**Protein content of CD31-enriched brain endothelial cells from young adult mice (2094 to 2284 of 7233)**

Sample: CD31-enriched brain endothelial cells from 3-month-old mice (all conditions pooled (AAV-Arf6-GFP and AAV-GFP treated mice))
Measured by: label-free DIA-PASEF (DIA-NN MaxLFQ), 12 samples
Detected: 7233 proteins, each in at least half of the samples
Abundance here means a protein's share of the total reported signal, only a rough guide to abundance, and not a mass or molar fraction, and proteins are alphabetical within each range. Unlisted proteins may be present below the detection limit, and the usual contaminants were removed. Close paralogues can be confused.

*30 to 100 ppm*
Abcb8
Abhd6
Acot11
Acsl3
Adh1
Adss1
Ago1
Akap12
Amacr
Ankfy1
Apex1
Apoe
Aprt
Aqp4
Arf5
Arhgef7
Armc1
Atp13a1
Atp2a3
Atp6ap1
Atp6v1d
Bag5
Baz1b
Bckdk
Bcs1l
Bri3bp
Cad
Calb2
Ccdc22
Cd9
Cdc42bpb
Cdh3
Chchd6
Ciapin1
Clip1
Cnot1
Cox4i2
Csnk1d/Csnk1e
Cyp51a1
Ddx19a
Ddx21
Ddx46
Denr
Dnajb6
Dock1
Dtna
Dync1li2
Dynlrb2
Dysf
Echdc3
Ecsit
Emc4
Epn1
Ethe1
Exoc8
Fabp5
Fxr1
Gabarapl2
Gak
Galk2
Gbf1
Gja1
Glmp
Gmppb
Gng11
Golga2
Gsdmd
Gstt1
Gyg1
H1-1
Hgs
Hmgn5
Hnrnph3
Hsbp1
Hsdl1
Idi1
Ifitm3
Il1rap
Iqgap2
Irak4
Jagn1
Kbtbd11
Kpna4
Lima1
Lrrc8a
Lrrc8c
Lsm2
Man2a1
Map2
Mapk14
Mcu
Me3
Metap2
Mettl26
Mmgt1
Mpst
Mrpl12
Mtap
Mto1
Mvp
Myh14
Naaa
Nbas
Nek7
Nes
Nid1
Nit1
Nit2
Nrdc
Nrm
Osbpl8
Pcp4
Pdpr
Pecam1
Pfdn6
Pitrm1
Plekha7
Plpp3
Pofut2
Poglut3
Poldip2
Pomgnt2
Ppp1r12a
Ppp2r2a
Ppp2r5e
Prkaa1
Prrc1
Ptges2
Ptgr2
Ptpmt1
Ptpn23
Rab11fip1
Rab12
Rabl6
Rad21
Rasal1
Rbbp7
Rbm17
Rcn1
Rheb
Rigi
Rmdn3
Rpa1
Rps23
Rps27l
Rusf1
Sacs
Sart1
Sbds
Scrn1
Scrn3
Sec24d
Sel1l
Sil1
Slc25a51
Slc37a2
Slc5a5
Smarca5
Smarcc1/Smarcc2
Snrnp40
Snx18
Suox
SWISS-PROT:P01030
SWISS-PROT:P02533
SWISS-PROT:Q7Z794
Tagln3
Tbcel
Tgtp2/Tgtp1
Them6
Thyn1
Tmed5
Tmem231
Tmem87a
Top3b
Trappc1
TREMBL:Q2KJ62
Trip12
Tsnax
Tspan2
Ube2g1
Uchl3
Ufc1
Usp9x
Vps25
Vti1b
Wdr13
Wdr77
Wdr91
Wls
Xpo7
Ybx1